Title: Adenylosuccinate synthetase isozyme 1 (ADSS1), Gallus gallus

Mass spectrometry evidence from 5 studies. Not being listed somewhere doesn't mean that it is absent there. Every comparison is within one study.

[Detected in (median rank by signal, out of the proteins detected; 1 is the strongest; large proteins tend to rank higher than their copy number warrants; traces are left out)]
  embryonic fibroblasts | rank 460 of 2300 (1 study)
  breast muscle | rank 260 of 400 (1 study)
  DT40 cells | rank 1500 of 4100 (1 study)
  liver | rank 2500 of 5300 (1 study)
  brain | rank 2900 of 6300 (1 study)

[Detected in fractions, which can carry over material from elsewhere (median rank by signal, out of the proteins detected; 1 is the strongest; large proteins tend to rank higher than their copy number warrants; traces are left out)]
  DT40 cells, chromatin | rank 1000 of 5700 (1 study)